# INTS4 Integrator complex subunit 4 in Sus scrofa

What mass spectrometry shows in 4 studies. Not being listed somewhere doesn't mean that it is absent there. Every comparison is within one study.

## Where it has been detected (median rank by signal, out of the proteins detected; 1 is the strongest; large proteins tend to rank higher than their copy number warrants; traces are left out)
- granulosa cells — #680 of 3100 (1 study)
- pancreas — #2500 of 6900 (1 study)
- ileum — #2200 of 3300 (1 study)
- pancreatic ductal organoids — #4700 of 8300 (1 study)